== Bordetella pertussis Transferase (BP2378) ==

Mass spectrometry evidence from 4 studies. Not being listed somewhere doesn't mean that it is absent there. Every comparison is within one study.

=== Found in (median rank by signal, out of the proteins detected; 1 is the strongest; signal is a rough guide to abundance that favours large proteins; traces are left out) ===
• cultured cells	no. 510 of 1500 (4 studies, 44 to 770)

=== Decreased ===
• iron-depleted vs iron-replete medium, wild type, in Bordetella pertussis Tohama I cultured in Steiner-Scholte medium: quantified only in WT iron-replete (n=4)
• iron-depleted vs iron-replete medium, hfq mutant, in Bordetella pertussis Tohama I cultured in Steiner-Scholte medium: quantified only in hfq mutant iron-replete (n=4)